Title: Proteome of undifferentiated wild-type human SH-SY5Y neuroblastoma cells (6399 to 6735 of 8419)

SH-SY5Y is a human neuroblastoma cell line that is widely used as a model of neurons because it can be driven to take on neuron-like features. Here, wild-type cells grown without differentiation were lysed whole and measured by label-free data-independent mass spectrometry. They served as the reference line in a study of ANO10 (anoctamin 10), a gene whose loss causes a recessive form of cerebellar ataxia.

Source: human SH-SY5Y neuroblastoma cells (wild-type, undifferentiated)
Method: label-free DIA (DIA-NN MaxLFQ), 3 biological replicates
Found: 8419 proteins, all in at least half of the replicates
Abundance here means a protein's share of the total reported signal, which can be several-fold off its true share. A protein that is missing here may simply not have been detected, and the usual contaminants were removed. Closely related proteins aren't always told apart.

6399. COX7C	7.9 ppm
6400. ARHGAP31	7.9 ppm
6401. CYP4X1	7.9 ppm
6402. ZEB1	7.9 ppm
6403. DNAJC21	7.9 ppm
6404. MTIF3	7.9 ppm
6405. DCBLD2	7.9 ppm
6406. RAD17	7.9 ppm
6407. METTL17	7.9 ppm
6408. ANK2	7.9 ppm
6409. TDRP	7.9 ppm
6410. HPSE	7.9 ppm
6411. BARD1	7.8 ppm
6412. R3HCC1L	7.8 ppm
6413. RNF34	7.8 ppm
6414. RBKS	7.8 ppm
6415. IFRD1	7.8 ppm
6416. ALKBH1	7.8 ppm
6417. RELB	7.8 ppm
6418. FYN	7.8 ppm
6419. NME6	7.8 ppm
6420. TRAF3	7.8 ppm
6421. KCTD3	7.8 ppm
6422. WDFY3	7.8 ppm
6423. ARL5B	7.8 ppm
6424. BRPF1	7.8 ppm
6425. MUL1	7.8 ppm
6426. CTDSPL	7.8 ppm
6427. TAF1	7.8 ppm
6428. HDHD3	7.8 ppm
6429. DHRS4	7.8 ppm
6430. CASTOR2	7.8 ppm
6431. ZNF451	7.8 ppm
6432. BOK	7.8 ppm
6433. EEPD1	7.8 ppm
6434. PHOX2A	7.7 ppm
6435. DDA1	7.7 ppm
6436. SLC20A1	7.7 ppm
6437. RELL1	7.7 ppm
6438. ZFHX4	7.7 ppm
6439. KCTD21	7.7 ppm
6440. SUV39H1	7.7 ppm
6441. CSNK2A1	7.7 ppm
6442. KLHL36	7.7 ppm
6443. RFXAP	7.7 ppm
6444. NEIL2	7.7 ppm
6445. ALKBH2	7.7 ppm
6446. COX5A	7.7 ppm
6447. CHEK2	7.7 ppm
6448. TTC38	7.7 ppm
6449. IP6K1	7.7 ppm
6450. PLD1	7.7 ppm
6451. ZDHHC18	7.7 ppm
6452. WNT5A	7.7 ppm
6453. FBXL19	7.7 ppm
6454. TMOD1	7.6 ppm
6455. RLIM	7.6 ppm
6456. TENT2	7.6 ppm
6457. HACD2	7.6 ppm
6458. WRN	7.6 ppm
6459. ZNF496	7.6 ppm
6460. EME1	7.6 ppm
6461. EPPK1	7.6 ppm
6462. CDS2	7.6 ppm
6463. DOP1B	7.6 ppm
6464. DALRD3	7.6 ppm
6465. GPR137B	7.6 ppm
6466. SMIM26	7.6 ppm
6467. GTF3A	7.6 ppm
6468. F10	7.6 ppm
6469. FBXL20	7.6 ppm
6470. RC3H1	7.6 ppm
6471. WASHC2C	7.6 ppm
6472. ERN1	7.6 ppm
6473. DROSHA	7.6 ppm
6474. RAB9A	7.6 ppm
6475. UNC13B	7.6 ppm
6476. EXO1	7.6 ppm
6477. MPLKIP	7.5 ppm, found in 2 of 3
6478. PARD6B	7.5 ppm
6479. ZMYM1	7.5 ppm
6480. ASB1	7.5 ppm
6481. FAM219B	7.5 ppm
6482. SNRNP48	7.5 ppm
6483. GINS2	7.5 ppm
6484. PLCD4	7.5 ppm
6485. ESRRA	7.5 ppm
6486. CHIC2	7.5 ppm
6487. CCDC186	7.5 ppm
6488. PTPRA	7.5 ppm
6489. B3GNTL1	7.5 ppm
6490. LDAF1	7.5 ppm
6491. SLC30A5	7.5 ppm
6492. AMBRA1	7.5 ppm
6493. TCF20	7.5 ppm
6494. CDR2	7.5 ppm
6495. WRAP53	7.5 ppm
6496. ITGB1BP1	7.5 ppm
6497. USP42	7.5 ppm
6498. ITGB3	7.5 ppm
6499. BBS7	7.5 ppm
6500. NBEAL2	7.5 ppm
6501. DUSP11	7.5 ppm
6502. AP5Z1	7.5 ppm
6503. SPRY4	7.5 ppm
6504. ABCC3	7.5 ppm
6505. BACC1	7.5 ppm
6506. IFIT3	7.4 ppm
6507. PPP1R14B	7.4 ppm
6508. MLX	7.4 ppm
6509. STK17B	7.4 ppm
6510. WDR62	7.4 ppm
6511. RTKN2	7.4 ppm
6512. MAGEA3	7.4 ppm
6513. SPRYD3	7.4 ppm
6514. PFDN6	7.4 ppm
6515. MAP9	7.4 ppm
6516. RAB5IF	7.4 ppm
6517. CAMKK1	7.4 ppm
6518. ABCC5	7.4 ppm
6519. VCAM1	7.4 ppm
6520. PIAS4	7.4 ppm
6521. NEDD9	7.4 ppm
6522. AGFG2	7.4 ppm
6523. LRRC14	7.4 ppm
6524. VPS54	7.4 ppm
6525. MPND	7.4 ppm
6526. CFAP36	7.4 ppm
6527. APPBP2	7.4 ppm
6528. TMEM134	7.4 ppm
6529. SZT2	7.4 ppm
6530. CMTM4	7.4 ppm
6531. ARHGAP32	7.4 ppm
6532. RECQL4	7.4 ppm
6533. SCAPER	7.4 ppm
6534. ANKRD44	7.4 ppm
6535. ME3	7.4 ppm
6536. COA7	7.4 ppm
6537. KCTD17	7.4 ppm
6538. ST3GAL1	7.3 ppm
6539. NDFIP1	7.3 ppm
6540. NAPEPLD	7.3 ppm
6541. MIEF1	7.3 ppm
6542. REPS2	7.3 ppm
6543. ATF6B	7.3 ppm
6544. FHIP2B	7.3 ppm
6545. NAF1	7.3 ppm
6546. STRADA	7.3 ppm
6547. TMEM59	7.3 ppm
6548. ABHD13	7.3 ppm
6549. PLAU	7.3 ppm
6550. HMGXB4	7.3 ppm
6551. PEX10	7.3 ppm
6552. PRKAA2	7.3 ppm
6553. OXNAD1	7.2 ppm
6554. BBX	7.2 ppm
6555. WDR35	7.2 ppm
6556. MTFR1	7.2 ppm
6557. TENM3	7.2 ppm
6558. DHRSX	7.2 ppm
6559. RAB28	7.2 ppm
6560. POLR2M	7.2 ppm
6561. DNAJC1	7.2 ppm
6562. MIB2	7.2 ppm
6563. SNX21	7.2 ppm
6564. CSNK1G1	7.2 ppm
6565. ZC3H8	7.2 ppm
6566. RMND5A	7.2 ppm
6567. LRP8	7.2 ppm
6568. TFPT	7.2 ppm
6569. DKK3	7.2 ppm
6570. MAU2	7.2 ppm
6571. IFT56	7.2 ppm
6572. SUPT20H	7.2 ppm
6573. THAP12	7.2 ppm
6574. CCPG1	7.1 ppm
6575. TYSND1	7.1 ppm
6576. FBRS	7.1 ppm
6577. ZZZ3	7.1 ppm
6578. FADD	7.1 ppm
6579. METTL15	7.1 ppm
6580. MCM8	7.1 ppm
6581. POLR2F	7.1 ppm
6582. MBTPS1	7.1 ppm
6583. FAM83G	7.1 ppm
6584. AGAP1	7.1 ppm
6585. RNF5	7.1 ppm
6586. MAD2L1BP	7.1 ppm
6587. GLRX2	7.1 ppm
6588. AP4E1	7.1 ppm
6589. RHPN2	7.1 ppm
6590. ASS1	7.1 ppm
6591. TBC1D22B	7.1 ppm
6592. SNAPC1	7.1 ppm
6593. RNF41	7.1 ppm
6594. MRAS	7.1 ppm
6595. MARK1	7 ppm
6596. PIGB	7 ppm
6597. MTMR3	7 ppm
6598. ENTPD4	7 ppm
6599. DIP2C	7 ppm
6600. NOVA2	7 ppm
6601. DCX	7 ppm
6602. ZBED6	7 ppm
6603. OBI1	7 ppm
6604. DGKD	7 ppm
6605. BMP2K	7 ppm
6606. CEBPZOS	7 ppm
6607. TLCD4	7 ppm
6608. HMGCR	7 ppm
6609. NFIA	7 ppm
6610. TRAF7	7 ppm
6611. CHPT1	7 ppm
6612. PITPNM2	7 ppm
6613. ERRFI1	7 ppm
6614. NFASC	7 ppm, found in 2 of 3
6615. MT-ND5	7 ppm
6616. SENP2	6.9 ppm
6617. KYAT1	6.9 ppm
6618. PPP1R9A	6.9 ppm
6619. CDKN2C	6.9 ppm
6620. TDRKH	6.9 ppm
6621. STOML1	6.9 ppm
6622. MAP7D2	6.9 ppm
6623. OSTC	6.9 ppm
6624. SCNM1	6.9 ppm
6625. CHD7	6.9 ppm
6626. KLHL7	6.9 ppm
6627. MTRF1L	6.9 ppm
6628. PEX2	6.9 ppm
6629. C15orf40	6.9 ppm
6630. FAM133B	6.9 ppm
6631. EPC2	6.9 ppm
6632. KAT5	6.9 ppm
6633. TPGS1	6.9 ppm
6634. ATF6	6.9 ppm
6635. ENGASE	6.9 ppm
6636. GGNBP2	6.9 ppm
6637. RCN2	6.9 ppm
6638. IRF9	6.9 ppm
6639. EDEM2	6.9 ppm
6640. SYTL2	6.9 ppm
6641. PRR14	6.9 ppm
6642. OFD1	6.9 ppm
6643. TLR3	6.9 ppm
6644. BLTP2	6.9 ppm
6645. NRG1	6.9 ppm
6646. SNAPC4	6.9 ppm
6647. PHF1	6.8 ppm
6648. NDRG1	6.8 ppm
6649. PEX13	6.8 ppm
6650. RASA2	6.8 ppm
6651. KRCC1	6.8 ppm
6652. ATP8B2	6.8 ppm
6653. SEPSECS	6.8 ppm
6654. MIS18A	6.8 ppm
6655. WEE1	6.8 ppm
6656. KLHL26	6.8 ppm
6657. PSMG4	6.8 ppm
6658. CPXM1	6.8 ppm
6659. FAM8A1	6.8 ppm
6660. MTHFR	6.8 ppm
6661. RAP1GAP2	6.8 ppm
6662. RASSF3	6.8 ppm
6663. AZI2	6.8 ppm
6664. GTPBP2	6.8 ppm
6665. CAMKMT	6.8 ppm
6666. REL	6.8 ppm
6667. JMJD1C	6.8 ppm
6668. MED26	6.8 ppm
6669. NRDE2	6.8 ppm
6670. PLEKHG3	6.8 ppm
6671. CLSTN1	6.8 ppm
6672. TREX1	6.7 ppm
6673. B3GALNT2	6.7 ppm
6674. TEC	6.7 ppm
6675. SPNS1	6.7 ppm
6676. ARMCX4	6.7 ppm
6677. SIRT3	6.7 ppm
6678. TMEM17	6.7 ppm
6679. REST	6.7 ppm
6680. FBXL7	6.7 ppm
6681. BMPR2	6.7 ppm
6682. OTUD3	6.7 ppm
6683. KLHDC3	6.7 ppm
6684. DCUN1D4	6.7 ppm
6685. TPCN1	6.7 ppm
6686. BSDC1	6.7 ppm
6687. DDHD1	6.7 ppm
6688. OSTF1	6.7 ppm
6689. PRR36	6.7 ppm
6690. FAM98C	6.7 ppm
6691. PIGQ	6.7 ppm
6692. APBA2	6.7 ppm
6693. CUL9	6.7 ppm
6694. DENND4B	6.7 ppm
6695. TUBB1	6.7 ppm
6696. GID4	6.6 ppm
6697. HMG20B	6.6 ppm
6698. ATP9B	6.6 ppm
6699. FAM76B	6.6 ppm
6700. ZNF532	6.6 ppm
6701. STARD3	6.6 ppm
6702. ECHDC3	6.6 ppm
6703. TDP1	6.6 ppm
6704. PIP5KL1	6.6 ppm
6705. TATDN3	6.6 ppm
6706. TRAF6	6.6 ppm
6707. ALG6	6.6 ppm
6708. PPP1R37	6.6 ppm
6709. SNX18	6.6 ppm
6710. ATF2	6.6 ppm
6711. OTUD5	6.6 ppm
6712. PCLO	6.6 ppm
6713. DCAF10	6.6 ppm
6714. PYROXD1	6.6 ppm
6715. KIF7	6.6 ppm
6716. CACNB3	6.6 ppm
6717. PTPRG	6.6 ppm
6718. R3HDM1	6.6 ppm
6719. BLOC1S3	6.6 ppm
6720. MYSM1	6.6 ppm
6721. CYB5D2	6.6 ppm
6722. CKAP2L	6.6 ppm
6723. ZNF106	6.6 ppm
6724. SRSF12	6.6 ppm
6725. MAGI3	6.5 ppm
6726. PDSS2	6.5 ppm
6727. HACE1	6.5 ppm
6728. SIDT2	6.5 ppm
6729. CAV2	6.5 ppm
6730. C11orf96	6.5 ppm
6731. SLC25A16	6.5 ppm
6732. ABCB1	6.5 ppm
6733. SCD	6.5 ppm
6734. HAUS7	6.5 ppm
6735. FDX1	6.5 ppm